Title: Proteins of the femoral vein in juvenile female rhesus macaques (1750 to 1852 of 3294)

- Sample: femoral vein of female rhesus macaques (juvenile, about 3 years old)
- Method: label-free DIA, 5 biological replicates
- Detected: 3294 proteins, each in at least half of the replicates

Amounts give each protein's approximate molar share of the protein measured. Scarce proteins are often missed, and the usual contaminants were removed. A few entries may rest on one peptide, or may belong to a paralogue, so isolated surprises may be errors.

A0A1D5RJA5: 5.9 ppm; ATRN (Attractin): 5.8 ppm; A0A1D5Q088: 5.8 ppm; SAMM50 (SAMM50 sorting and assembly machinery component): 5.8 ppm; CPN2 (Carboxypeptidase N subunit 2): 5.8 ppm; HTRA2 (Serine protease HTRA2, mitochondrial): 5.8 ppm; PAK2 (non-specific serine/threonine protein kinase): 5.8 ppm; HNRNPR (Heteroous nuclear ribonucleoprotein R): 5.8 ppm; PABPC4 (Polyadenylate-binding protein): 5.8 ppm; A0A1D5Q7J2: 5.8 ppm; DNAJB2 (DnaJ heat shock protein family (Hsp40) member B2): 5.8 ppm; NFRKB (Nuclear factor related to kappa-B-binding protein): 5.8 ppm, seen in 3 of 5; MIEN1 (Migration and invasion enhancer 1): 5.8 ppm, seen in 4 of 5; A0A1D5QPG0: 5.8 ppm; NUDCD2 (NudC domain-containing protein 2): 5.8 ppm, seen in 3 of 5; A0A1D5R2G8: 5.8 ppm; REXO2 (Oligoribonuclease, mitochondrial): 5.7 ppm; RAB18 (Ras-related protein Rab-18): 5.7 ppm; ATP6V1E1 (ATPase H+ transporting V1 subunit E1): 5.7 ppm; PSMB5 (Proteasome subunit beta): 5.7 ppm; LYPLA2 (palmitoyl-protein hydrolase): 5.7 ppm; USO1 (General vesicular transport factor p115): 5.7 ppm; A0A1D5QX89: 5.7 ppm.
A0A1D5R289: 5.7 ppm; A0A1D5Q4P4: 5.7 ppm, seen in 4 of 5; KARS (Lysine--tRNA ligase): 5.7 ppm; CD5L (CD5 molecule like): 5.7 ppm; F7BA07: 5.7 ppm; FKBP3 (peptidylprolyl isomerase): 5.7 ppm; NDUFA12 (NADH dehydrogenase [ubiquinone] 1 alpha subcomplex subunit 12): 5.7 ppm; CRYM (Ketimine reductase mu-crystallin): 5.7 ppm, seen in 4 of 5; CHMP5 (Charged multivesicular body protein 5): 5.7 ppm, seen in 4 of 5; UGGT1 (UDP-glucose ceramide glucosyltransferase-like 1): 5.7 ppm; A0A1D5Q5D5: 5.7 ppm; A0A1D5R6H8: 5.7 ppm; GMPR2 (GMP reductase): 5.7 ppm; EGK_02392 (Junctophilin-2): 5.6 ppm; ISOC1 (Isochorismatase domain-containing protein 1): 5.6 ppm; PRMT5 (Protein arginine N-methyltransferase 5): 5.6 ppm; ENO2 (phosphopyruvate hydratase): 5.6 ppm; A0A1D5Q453: 5.6 ppm; FSIP2 (Fibrous sheath interacting protein 2): 5.6 ppm; CYP20A1 (Cytochrome P450 family 20 subfamily A member 1): 5.6 ppm, seen in 4 of 5; PDAP1 (PDGFA associated protein 1): 5.6 ppm; SCRN1 (Secernin-1 isoform a): 5.6 ppm; LYN (Tyrosine-protein kinase): 5.6 ppm.
LOC711104 (RNA-binding protein Luc7-like): 5.6 ppm; D2HGDH (D-2-hydroxyglutarate dehydrogenase, mitochondrial): 5.6 ppm, seen in 4 of 5; A0A1D5RJ26: 5.6 ppm; MAPRE3 (Microtubule-associated protein RP/EB family member 3): 5.6 ppm, seen in 3 of 5; DIAPH2 (Diaphanous related formin 2): 5.6 ppm; MT2A (Metallothionein): 5.6 ppm; SUGT1 (Protein SGT1 homolog): 5.6 ppm; UPF1 (Regulator of nonsense transcripts 1): 5.6 ppm; A0A1D5QCN4: 5.6 ppm; PACSIN3 (Protein kinase C and casein kinase substrate in neurons 3): 5.6 ppm; A0A0H4LJI9 (Immunglobulin light chain variable region): 5.6 ppm, seen in 3 of 5; IAH1 (Isoamyl acetate-hydrolyzing esterase 1 homolog): 5.6 ppm; EGK_11560 (Protein kinase C delta type): 5.6 ppm; EGK_04130 (Thioredoxin reductase 1, cytoplasmic): 5.6 ppm; A0A1D5Q0D8: 5.6 ppm, seen in 4 of 5; PCYOX1 (Prenylcysteine oxidase 1): 5.5 ppm; FSCN1 (Fascin): 5.5 ppm; A0A1D5QE17: 5.5 ppm, seen in 4 of 5; F7H0R2: 5.5 ppm; A0A1D5QBY3: 5.5 ppm; EIF3F (Eukaryotic translation initiation factor 3 subunit F): 5.5 ppm; F7HMJ1: 5.5 ppm; CMAS (N-acylneuraminate cytidylyltransferase): 5.5 ppm.
MATR3 (Matrin-3): 5.5 ppm; A0A1D5RAS0: 5.5 ppm; FUBP3 (Far upstream element-binding protein 3): 5.5 ppm; CDV3 (Protein CDV3 homolog isoform b): 5.5 ppm; SETD7 (Histone-lysine N-methyltransferase SETD7): 5.5 ppm; GNG7 (Guanine nucleotide-binding protein subunit gamma): 5.5 ppm, seen in 4 of 5; NQO1 (NAD(P)H dehydrogenase [quinone] 1): 5.5 ppm; GLS (glutaminase): 5.5 ppm; SYNGR2 (Synaptogyrin): 5.5 ppm; STT3B (Dolichyl-diphosphooligosaccharide--protein glycosyltransferase subunit STT3B): 5.5 ppm; NCK1 (Cytoplasmic protein): 5.4 ppm; PDK3 (Protein-serine/threonine kinase): 5.4 ppm; EGK_20242 (Hydroxyacyl-CoA dehydrogenase trifunctional multienzyme complex subunit beta): 5.4 ppm; PDCD5 (Programmed cell death protein 5): 5.4 ppm; A0A1D5QBF5: 5.4 ppm; CHMP1B (Charged multivesicular body protein 1b): 5.4 ppm, seen in 4 of 5; IQGAP2 (IQ motif containing GTPase activating protein 2): 5.4 ppm; NUDT21 (Cleavage and polyadenylation specificity factor subunit 5): 5.4 ppm; PSMD11 (26S proteasome non-ATPase regulatory subunit 11): 5.4 ppm; AP1S2 (AP complex subunit sigma): 5.4 ppm; EGK_17680 (Secretory carrier-associated membrane protein): 5.4 ppm; F7GJM9: 5.4 ppm; CNP (2',3'-cyclic-nucleotide 3'-phosphodiesterase): 5.4 ppm.
THTPA (Thiamine-triphosphatase): 5.4 ppm, seen in 4 of 5; ARRB1 (Beta-arrestin-1): 5.4 ppm; PGRMC2 (Membrane-associated progesterone receptor component 2): 5.4 ppm; F6RBD0: 5.3 ppm, seen in 3 of 5; EPRS (Bifunctional glutamate/proline--tRNA ligase): 5.3 ppm; PSMD2 (26S proteasome non-ATPase regulatory subunit 2): 5.3 ppm; LSM7 (U6 snRNA-associated Sm-like protein LSm7): 5.3 ppm; IVD (Isovaleryl-CoA dehydrogenase, mitochondrial): 5.3 ppm; EGK_01828 (Sushi domain-containing protein): 5.3 ppm; EGK_09520 (Gamma-soluble NSF attachment protein): 5.3 ppm; ARF5 (ADP-ribosylation factor): 5.3 ppm.